BRF1, Transcription factor IIIB 70 kDa subunit, Saccharomyces cerevisiae

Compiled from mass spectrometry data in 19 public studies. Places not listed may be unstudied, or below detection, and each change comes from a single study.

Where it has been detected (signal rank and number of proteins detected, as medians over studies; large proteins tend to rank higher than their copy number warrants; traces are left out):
- cultured cells; #2400 of 4100 (13 studies, middle half 2000 to 2700)

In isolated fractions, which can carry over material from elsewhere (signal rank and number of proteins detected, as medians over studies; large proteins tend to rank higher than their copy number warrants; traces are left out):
- cultured cells, chromatin; #510 of 4300 (2 studies, 360 to 670)
- cultured cells, nucleus; #700 of 3400 (1 study)
- cultured cells, ER membranes, Rtn1 immunoisolation; #490 of 1600 (1 study)

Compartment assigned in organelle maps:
- nucleus; yeast cells

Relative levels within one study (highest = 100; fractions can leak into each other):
- fractions of cultured cells: ER membranes, Rtn1 immunoisolation 100, carbonate-washed membranes 23, crude membranes 11, whole 7

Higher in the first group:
- Hsf1 depletion with Msn2/Msn4 deletion vs control strain, at 37 °C for 30 min — Saccharomyces cerevisiae anchor-away strain cells — 1.7-fold (n=3)

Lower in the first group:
- 46 °C for 30 min vs 25 °C — soluble fraction of Saccharomyces cerevisiae cultures — 3.6-fold (n=3)
- Zeocin vs untreated, in wild-type cells — chromatin fraction of alpha-factor G1-arrested Saccharomyces cerevisiae cells — 2.9-fold (n=3)
- 2 h glycerol at 37°C vs glucose, wild type — Saccharomyces cerevisiae BY4741 cells — 2.2-fold (n=4)
- desiccated and rehydrated soluble fraction vs total lysate — clarified lysate of Saccharomyces cerevisiae BY4742 cells from log-phase culture — 1.8-fold (n=3)

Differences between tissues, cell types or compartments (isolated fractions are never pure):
- Elo3-isolated ER membranes vs whole cell lysate — Saccharomyces cerevisiae cells expressing Elo3 bait grown in SCD complete medium — 3.6-fold higher (n=3)
- Rtn1-isolated ER membranes vs whole cell lysate — Saccharomyces cerevisiae cells expressing Rtn1 bait grown in SCD complete medium — 3.5-fold higher (n=3)

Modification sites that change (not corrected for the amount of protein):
- S515 phosphorylation (P29056): nitrogen starvation vs exponential growth, wild type — Saccharomyces cerevisiae wild-type cells grown in synthetic dextrose complete medium — 1.7-fold lower (n=6)
- T514 phosphorylation (P29056): nitrogen starvation vs exponential growth, wild type — Saccharomyces cerevisiae wild-type cells grown in synthetic dextrose complete medium — 1.8-fold lower (n=6)
- T527 phosphorylation (P29056): nitrogen starvation vs exponential growth, wild type — Saccharomyces cerevisiae wild-type cells grown in synthetic dextrose complete medium — 3.4-fold lower (n=6)